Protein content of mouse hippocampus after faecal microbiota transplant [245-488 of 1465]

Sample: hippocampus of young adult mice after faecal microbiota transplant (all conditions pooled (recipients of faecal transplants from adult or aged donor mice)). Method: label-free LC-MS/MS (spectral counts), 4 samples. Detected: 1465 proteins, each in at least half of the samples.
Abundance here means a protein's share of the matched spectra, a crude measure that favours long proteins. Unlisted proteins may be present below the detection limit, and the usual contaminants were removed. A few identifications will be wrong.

245. Tagln3 – Transgelin-3 [Q9R1Q8] [0.11%]
246. Slc25a5 – ADP/ATP translocase 2 [P51881] [0.11%]
247. Pfkl – ATP-dependent 6-phosphofructokinase, liver type [P12382] [0.11%]
248. Eef1g – Elongation factor 1-gamma [Q9D8N0] [0.11%]
249. Rap1gds1 – Rap1 GTPase-GDP dissociation stimulator 1 [E9Q912] [0.11%]
250. Ppp3r1 – Calcineurin subunit B type 1 [Q63810] [0.11%]
251. Hspa4l – Heat shock 70 kDa protein 4L [P48722] [0.11%]
252. Park7 – Parkinson disease protein 7 homolog [Q99LX0] [0.11%]
253. Icam5 – Intercellular adhesion molecule 5 [Q60625] [0.1%]
254. Slc25a11 – Mitochondrial 2-oxoglutarate/malate carrier protein [Q9CR62] [0.1%]
255. Hsp90b1 – Endoplasmin [P08113] [0.1%]
256. Prkar2b – cAMP-dependent protein kinase type II-beta regulatory subunit [P31324] [0.1%]
257. Cct3 – T-complex protein 1 subunit gamma [P80318] [0.1%]
258. Vps35 – Vacuolar protein sorting-associated protein 35 [Q9EQH3] [0.1%]
259. Srcin1 – SRC kinase signaling inhibitor 1 [Q9QWI6] [0.1%]
260. Mtpn – Myotrophin [P62774] [0.1%]
261. Cadm3 – Cell adhesion molecule 3 [Q99N28] [0.1%]
262. Dctn2 – Dynactin subunit 2 [Q99KJ8] [0.1%]
263. Pclo – Protein piccolo [Q9QYX7] [0.1%]
264. Pcx – Pyruvate carboxylase [Q3T9S7] [0.1%]
265. Matr3 – Matrin-3 [Q8K310] [0.1%]
266. Tubb5 – Tubulin beta-5 chain [P99024] [0.1%]
267. Cycs – Cytochrome c, somatic [P62897] [0.1%]
268. Nrcam – Neuronal cell adhesion molecule [Q810U4] [0.1%]
269. Hnrnph1 – Heterogeneous nuclear ribonucleoprotein H [O35737] [0.1%]
270. Atp6v1e1 – V-type proton ATPase subunit E 1 [P50518] [0.099%]
271. Cct7 – T-complex protein 1 subunit eta [P80313] [0.099%]
272. Atp5po – ATP synthase peripheral stalk subunit OSCP, mitochondrial [Q9DB20] [0.099%]
273. Sod2 – Superoxide dismutase [Mn], mitochondrial [P09671] [0.098%]
274. Rac1 – Ras-related C3 botulinum toxin substrate 1 [P63001] [0.097%]
275. Acot7 – Cytosolic acyl coenzyme A thioester hydrolase [Q91V12] [0.096%]
276. Oxr1 – Oxidation resistance protein 1 [Q4KMM3] [0.096%]
277. Dbn1 – Drebrin [Q9QXS6] [0.096%]
278. Gstm5 – Glutathione S-transferase Mu 5 [P48774] [0.095%]
279. Tuba1a – Tubulin alpha-1A chain [P68369] [0.095%]
280. Arpc2 – Actin-related protein 2/3 complex subunit 2 [Q9CVB6] [0.095%]
281. Pgm2l1 – Glucose 1,6-bisphosphate synthase [Q8CAA7] [0.094%]
282. Rab14 – Ras-related protein Rab-14 [Q91V41] [0.094%]
283. Napg – Gamma-soluble NSF attachment protein [Q9CWZ7] [0.094%]
284. Lsamp – Limbic system-associated membrane protein [Q8BLK3] [0.094%]
285. Ndufa9 – NADH dehydrogenase [ubiquinone] 1 alpha subcomplex subunit 9, mitochondrial [Q9DC69] [0.094%]
286. Igsf8 – Immunoglobulin superfamily member 8 [Q8R366] [0.093%]
287. Otub1 – Ubiquitin thioesterase OTUB1 [Q7TQI3] [0.093%]
288. Fabp5 – Fatty acid-binding protein 5 [Q05816] [0.093%]
289. Nptn – Neuroplastin [P97300] [0.093%]
290. Glo1 – Lactoylglutathione lyase [Q9CPU0] [0.093%]
291. Eif4a2 – Eukaryotic initiation factor 4A-II [P10630] [0.093%]
292. Sucla2 – Succinate--CoA ligase [ADP-forming] subunit beta, mitochondrial [Q9Z2I9] [0.093%]
293. Dstn – Destrin [Q9R0P5] [0.093%]
294. Slc25a3 – Solute carrier family 25 member 3 [Q8VEM8] [0.093%]
295. Tppp – Tubulin polymerization-promoting protein [Q7TQD2] [0.092%]
296. Calb1 – Calbindin [P12658] [0.092%]
297. Actr1b – Beta-centractin [Q8R5C5] [0.091%]
298. Atp6v1g2 – V-type proton ATPase subunit G 2 [Q9WTT4] [0.091%]
299. Gatd3 – Glutamine amidotransferase-like class 1 domain-containing protein 3, mitochondrial [Q9D172] [0.091%]
300. Aldh7a1 – Alpha-aminoadipic semialdehyde dehydrogenase [Q9DBF1] [0.091%]
301. Nckap1 – Nck-associated protein 1 [P28660] [0.09%]
302. Plp1 – Myelin proteolipid protein [P60202] [0.09%]
303. Cap2 – Adenylyl cyclase-associated protein 2 [Q9CYT6] [0.09%]
304. Ndufs2 – NADH dehydrogenase [ubiquinone] iron-sulfur protein 2, mitochondrial [Q91WD5] [0.09%]
305. Cox5a – Cytochrome c oxidase subunit 5A, mitochondrial [P12787] [0.09%]
306. Pabpc1 – Polyadenylate-binding protein 1 [P29341] [0.09%]
307. Rtn3 – Reticulon-3 [Q9ES97] [0.089%]
308. Pafah1b1 – Platelet-activating factor acetylhydrolase IB subunit beta [P63005] [0.089%]
309. Akr1a1 – Aldo-keto reductase family 1 member A1 [Q9JII6] [0.089%]
310. Ctbp1 – C-terminal-binding protein 1 [O88712] [0.089%]
311. Rab2a – Ras-related protein Rab-2A [P53994] [0.088%]
312. Slc3a2 – Amino acid transporter heavy chain SLC3A2 [P10852] [0.088%]
313. Phgdh – D-3-phosphoglycerate dehydrogenase [Q61753] [0.088%]
314. Gpm6a – Neuronal membrane glycoprotein M6-a [P35802] [0.088%]
315. Ndufv2 – NADH dehydrogenase [ubiquinone] flavoprotein 2, mitochondrial [Q9D6J6] [0.088%]
316. Rab1a – Ras-related protein Rab-1A [P62821] [0.088%]
317. Septin3 – Neuronal-specific septin-3 [Q9Z1S5] [0.087%]
318. Rack1 – Small ribosomal subunit protein RACK1 [P68040] [0.087%]
319. Pfn1 – Profilin-1 [P62962] [0.087%]
320. Septin8 – Septin-8 [Q8CHH9] [0.087%]
321. Hnrnpl – Heterogeneous nuclear ribonucleoprotein L [Q8R081] [0.087%]
322. Ak1 – Adenylate kinase isoenzyme 1 [Q9R0Y5] [0.087%]
323. Slc8a2 – Sodium/calcium exchanger 2 [Q8K596] [0.086%]
324. Wdr7 – WD repeat-containing protein 7 [Q920I9] [0.086%]
325. Phyhip – Phytanoyl-CoA hydroxylase-interacting protein [Q8K0S0] [0.086%]
326. Tcp1 – T-complex protein 1 subunit alpha [P11983] [0.086%]
327. Aldh2 – Aldehyde dehydrogenase, mitochondrial [P47738] [0.086%]
328. Atp1b2 – Sodium/potassium-transporting ATPase subunit beta-2 [P14231] [0.085%]
329. Arhgdia – Rho GDP-dissociation inhibitor 1 [Q99PT1] [0.085%]
330. Hnrnpu – Heterogeneous nuclear ribonucleoprotein U [Q8VEK3] [0.085%]
331. Ppm1e – Protein phosphatase 1E [Q80TL0] [0.084%]
332. Rtn1 – Reticulon-1 [Q8K0T0] [0.084%]
333. Opcml – Opioid binding protein/cell adhesion molecule-like [G5E8G3] [0.084%]
334. Skp1 – S-phase kinase-associated protein 1 [Q9WTX5] [0.084%]
335. Napa – Alpha-soluble NSF attachment protein [Q9DB05] [0.084%]
336. Hnrnpd – Heterogeneous nuclear ribonucleoprotein D0 [Q60668] [0.084%]
337. Synpo – Synaptopodin [Q8CC35] [0.084%]
338. Ctnnb1 – Catenin beta-1 [Q02248] [0.084%]
339. Actn4 – Alpha-actinin-4 [P57780] [0.083%]
340. Idh3g – Isocitrate dehydrogenase [NAD] subunit gamma 1, mitochondrial [P70404] [0.083%]
341. Sirpa – Tyrosine-protein phosphatase non-receptor type substrate 1 [P97797] [0.082%]
342. Cbr1 – Carbonyl reductase [NADPH] 1 [P48758] [0.082%]
343. Vdac3 – Non-selective voltage-gated ion channel VDAC3 [Q60931] [0.082%]
344. Dnajc6 – Auxilin [Q80TZ3] [0.081%]
345. Psat1 – Phosphoserine aminotransferase [Q99K85] [0.081%]
346. Sfpq – Splicing factor, proline- and glutamine-rich [Q8VIJ6] [0.08%]
347. Gprin1 – G protein-regulated inducer of neurite outgrowth 1 [Q3UNH4] [0.08%]
348. Efhd2 – EF-hand domain-containing protein D2 [Q9D8Y0] [0.08%]
349. Hadha – Trifunctional enzyme subunit alpha, mitochondrial [Q8BMS1] [0.08%]
350. Acly – ATP-citrate synthase [Q91V92] [0.08%]
351. Anxa6 – Annexin A6 [P14824] [0.08%]
352. Ran – GTP-binding nuclear protein Ran [P62827] [0.08%]
353. Ndufa8 – NADH dehydrogenase [ubiquinone] 1 alpha subcomplex subunit 8 [Q9DCJ5] [0.079%]
354. Coro1c – Coronin-1C [Q9WUM4] [0.079%]
355. Atp2b3 – Calcium-transporting ATPase [Q0VF55] [0.079%]
356. Sncb – Beta-synuclein [Q91ZZ3] [0.078%]
357. Kpnb1 – Importin subunit beta-1 [P70168] [0.077%]
358. Rhoa – Transforming protein RhoA [Q9QUI0] [0.077%]
359. Pea15 – Astrocytic phosphoprotein PEA-15 [Q62048] [0.077%]
360. Calr – Calreticulin [P14211] [0.076%]
361. Eef1a2 – Elongation factor 1-alpha 2 [P62631] [0.076%]
362. Ap1b1 – AP-1 complex subunit beta-1 [O35643] [0.075%]
363. Gap43 – Neuromodulin [P06837] [0.075%]
364. Psd3 – PH and SEC7 domain-containing protein 3 [Q2PFD7] [0.075%]
365. Ntm – Neurotrimin [Q99PJ0] [0.075%]
366. Pura – Transcriptional activator protein Pur-alpha [P42669] [0.074%]
367. Ppid – Peptidyl-prolyl cis-trans isomerase D [Q9CR16] [0.074%]
368. Uqcrfs1 – Cytochrome b-c1 complex subunit Rieske, mitochondrial [Q9CR68] [0.074%]
369. Pcsk1n – ProSAAS [Q9QXV0] [0.074%]
370. Epb41l2 – Band 4.1-like protein 2 [O70318] [0.074%]
371. Cct6a – T-complex protein 1 subunit zeta [P80317] [0.074%]
372. Myl6 – Myosin light polypeptide 6 [Q60605] [0.073%]
373. Vim – Vimentin [P20152] [0.073%]
374. Gria2 – Glutamate receptor 2 [P23819] [0.073%]
375. Cox6b1 – Cytochrome c oxidase subunit 6B1 [P56391] [0.073%]
376. Septin6 – Septin-6 [Q9R1T4] [0.073%]
377. Pfn2 – Profilin-2 [Q9JJV2] [0.073%]
378. Ndufs3 – NADH dehydrogenase [ubiquinone] iron-sulfur protein 3, mitochondrial [Q9DCT2] [0.072%]
379. Idh2 – Isocitrate dehydrogenase [NADP], mitochondrial [P54071] [0.072%]
380. Cplx2 – Complexin-2 [P84086] [0.071%]
381. Hmgb1 – High mobility group protein B1 [P63158] [0.071%]
382. Cntnap1 – Contactin-associated protein 1 [O54991] [0.071%]
383. Esd – S-formylglutathione hydrolase [Q9R0P3] [0.07%]
384. Eif5a – Eukaryotic translation initiation factor 5A-1 [P63242] [0.07%]
385. Wasf1 – Actin-binding protein WASF1 [Q8R5H6] [0.07%]
386. Sirt2 – NAD-dependent protein deacetylase sirtuin-2 [Q8VDQ8] [0.07%]
387. Hpcal4 – Hippocalcin-like protein 4 [Q8BGZ1] [0.07%]
388. Hnrnpa1 – Heterogeneous nuclear ribonucleoprotein A1 [P49312] [0.07%]
389. Opa1 – Dynamin-like GTPase OPA1, mitochondrial [P58281] [0.07%]
390. Prkce – Protein kinase C epsilon type [P16054] [0.07%]
391. Dynll2 – Dynein light chain 2, cytoplasmic [Q9D0M5] [0.07%]
392. Ptk2b – Protein-tyrosine kinase 2-beta [Q9QVP9] [0.07%]
393. Etfa – Electron transfer flavoprotein subunit alpha, mitochondrial [Q99LC5] [0.07%]
394. Sh3glb2 – Endophilin-B2 [Q8R3V5] [0.069%]
395. Ogdhl – 2-oxoglutarate dehydrogenase-like, mitochondrial [E9Q7L0] [0.069%]
396. Acta1 – Actin, alpha skeletal muscle [P68134] [0.069%]
397. Cyrib – CYFIP-related Rac1 interactor B [Q921M7] [0.069%]
398. Csrp1 – Cysteine and glycine-rich protein 1 [P97315] [0.069%]
399. Ptprz1 – Receptor-type tyrosine-protein phosphatase zeta [B9EKR1] [0.068%]
400. Ube2n – Ubiquitin-conjugating enzyme E2 N [P61089] [0.068%]
401. Scrn1 – Secernin-1 [Q9CZC8] [0.068%]
402. Sdhb – Succinate dehydrogenase [ubiquinone] iron-sulfur subunit, mitochondrial [Q9CQA3] [0.068%]
403. Atp5pb – ATP synthase peripheral stalk subunit b, mitochondrial [Q9CQQ7] [0.068%]
404. Gnai2 – Guanine nucleotide-binding protein G(i) subunit alpha-2 [P08752] [0.067%]
405. Tmsb4x – Thymosin beta-4 [P20065] [0.067%]
406. Hapln1 – Hyaluronan and proteoglycan link protein 1 [Q9QUP5] [0.067%]
407. Qdpr – Dihydropteridine reductase [Q8BVI4] [0.067%]
408. Pdxp – Chronophin [P60487] [0.066%]
409. Hspe1 – 10 kDa heat shock protein, mitochondrial [Q64433] [0.066%]
410. Phf24 – PHD finger protein 24 [Q80TL4] [0.065%]
411. Cox6a1 – Cytochrome c oxidase subunit 6A1, mitochondrial [P43024] [0.065%]
412. Atp8a1 – Phospholipid-transporting ATPase IA [P70704] [0.065%]
413. H2bc4 – Histone H2B type 1-C/E/G [Q6ZWY9] [0.064%]
414. Ppp3cb – Serine/threonine-protein phosphatase 2B catalytic subunit beta isoform [P48453] [0.064%]
415. Cox5b – Cytochrome c oxidase subunit 5B, mitochondrial [P19536] [0.064%]
416. Cttn – Src substrate cortactin [Q60598] [0.064%]
417. Mpp2 – MAGUK p55 subfamily member 2 [Q9WV34] [0.064%]
418. Sv2b – Synaptic vesicle glycoprotein 2B [Q8BG39] [0.064%]
419. Dlg3 – Disks large homolog 3 [P70175] [0.064%]
420. Cadm2 – Cell adhesion molecule 2 [Q8BLQ9] [0.063%]
421. Atp5pf – ATP synthase peripheral stalk subunit F6, mitochondrial [P97450] [0.063%]
422. Atp6v1f – V-type proton ATPase subunit F [Q9D1K2] [0.063%]
423. Uqcrb – Cytochrome b-c1 complex subunit 7 [Q9D855] [0.063%]
424. Sv2a – Synaptic vesicle glycoprotein 2A [Q9JIS5] [0.063%]
425. Slc25a22 – Mitochondrial glutamate carrier 1 [Q9D6M3] [0.063%]
426. Phb2 – Prohibitin-2 [O35129] [0.062%]
427. Dclk1 – Serine/threonine-protein kinase DCLK1 [Q9JLM8] [0.062%]
428. Cct4 – T-complex protein 1 subunit delta [P80315] [0.062%]
429. Anks1b – Ankyrin repeat and sterile alpha motif domain-containing protein 1B [Q8BIZ1] [0.062%]
430. Suclg1 – Succinate--CoA ligase [ADP/GDP-forming] subunit alpha, mitochondrial [Q9WUM5] [0.062%]
431. Prkaca – cAMP-dependent protein kinase catalytic subunit alpha [P05132] [0.061%]
432. Gnaq – Guanine nucleotide-binding protein G(q) subunit alpha [P21279] [0.061%]
433. Ctsd – Cathepsin D [P18242] [0.061%]
434. Ndufa10 – NADH dehydrogenase [ubiquinone] 1 alpha subcomplex subunit 10, mitochondrial [Q99LC3] [0.061%]
435. Aldh6a1 – Methylmalonate-semialdehyde/malonate-semialdehyde dehydrogenase [acylating], mitochondrial [Q9EQ20] [0.061%]
436. Apoe – Apolipoprotein E [P08226] [0.061%]
437. Pgm1 – Phosphoglucomutase-1 [Q9D0F9] [0.061%]
438. Sfxn3 – Sideroflexin-3 [Q91V61] [0.06%]
439. Ppp1r7 – Protein phosphatase 1 regulatory subunit 7 [Q3UM45] [0.06%]
440. Cyc1 – Cytochrome c1, heme protein, mitochondrial [Q9D0M3] [0.06%]
441. Rab3c – Ras-related protein Rab-3C [P62823] [0.06%]
442. Ncl – Nucleolin [P09405] [0.06%]
443. Mapre3 – Microtubule-associated protein RP/EB family member 3 [Q6PER3] [0.059%]
444. Rps7 – Small ribosomal subunit protein eS7 [P62082] [0.059%]
445. Lmna – Prelamin-A/C [P48678] [0.059%]
446. Ddx39b – Spliceosome RNA helicase Ddx39b [Q9Z1N5] [0.059%]
447. Tmod2 – Tropomodulin-2 [Q9JKK7] [0.059%]
448. Canx – Calnexin [P35564] [0.059%]
449. Nap1l1 – Nucleosome assembly protein 1-like 1 [P28656] [0.058%]
450. Slc17a7 – Vesicular glutamate transporter 1 [Q3TXX4] [0.058%]
451. Ddx5 – Probable ATP-dependent RNA helicase DDX5 [Q61656] [0.058%]
452. Cdc42 – Cell division control protein 42 homolog [P60766] [0.058%]
453. Ncald – Neurocalcin-delta [Q91X97] [0.057%]
454. Pgrmc1 – Membrane-associated progesterone receptor component 1 [O55022] [0.057%]
455. Cotl1 – Coactosin-like protein [Q9CQI6] [0.057%]
456. Pcbp1 – Poly(rC)-binding protein 1 [P60335] [0.057%]
457. Tpt1 – Translationally-controlled tumor protein [P63028] [0.057%]
458. Psma7 – Proteasome subunit alpha type-7 [Q9Z2U0] [0.057%]
459. Dlst – Dihydrolipoyllysine-residue succinyltransferase component of 2-oxoglutarate dehydrogenase complex, mitochondrial [Q9D2G2] [0.057%]
460. Cacna2d1 – Voltage-dependent calcium channel subunit alpha-2/delta-1 [O08532] [0.057%]
461. Gpd1 – Glycerol-3-phosphate dehydrogenase [NAD(+)], cytoplasmic [P13707] [0.057%]
462. Rab7a – Ras-related protein Rab-7a [P51150] [0.056%]
463. Cisd1 – CDGSH iron-sulfur domain-containing protein 1 [Q91WS0] [0.056%]
464. Kiaa0513 – Uncharacterized protein KIAA0513 [Q8R0A7] [0.056%]
465. Hint1 – Adenosine 5'-monophosphoramidase HINT1 [P70349] [0.056%]
466. Hnrnpr – Heterogeneous nuclear ribonucleoprotein Q [Q8VHM5] [0.056%]
467. Psma1 – Proteasome subunit alpha type-1 [Q9R1P4] [0.056%]
468. Asrgl1 – Isoaspartyl peptidase/L-asparaginase [Q8C0M9] [0.055%]
469. Cnrip1 – CB1 cannabinoid receptor-interacting protein 1 [Q5M8N0] [0.055%]
470. Ctnna2 – Catenin alpha-2 [Q61301] [0.055%]
471. Prdx3 – Thioredoxin-dependent peroxide reductase, mitochondrial [P20108] [0.054%]
472. Lgi1 – Leucine-rich glioma-inactivated protein 1 [Q9JIA1] [0.054%]
473. Hprt1 – Hypoxanthine-guanine phosphoribosyltransferase [P00493] [0.054%]
474. Txn – Thioredoxin [P10639] [0.054%]
475. Mtco2 – Cytochrome c oxidase subunit 2 [P00405] [0.054%]
476. Pcp4 – Calmodulin regulator protein PCP4 [P63054] [0.054%]
477. Pde2a – cGMP-dependent 3',5'-cyclic phosphodiesterase [Q922S4] [0.054%]
478. Stx1a – Syntaxin-1A [O35526] [0.054%]
479. Dbnl – Drebrin-like protein [Q62418] [0.053%]
480. Arpc4 – Actin-related protein 2/3 complex subunit 4 [P59999] [0.053%]
481. Negr1 – Neuronal growth regulator 1 [Q80Z24] [0.053%]
482. Anxa5 – Annexin A5 [P48036] [0.052%]
483. Ehd3 – EH domain-containing protein 3 [Q9QXY6] [0.052%]
484. Map4 – Microtubule-associated protein 4 [P27546] [0.052%]
485. Trim2 – Tripartite motif-containing protein 2 [Q9ESN6] [0.052%]
486. Gpd1l – Glycerol-3-phosphate dehydrogenase 1-like protein [Q3ULJ0] [0.052%]
487. Prkar2a – cAMP-dependent protein kinase type II-alpha regulatory subunit [P12367] [0.052%]
488. Lin7c – Protein lin-7 homolog C [O88952] [0.052%]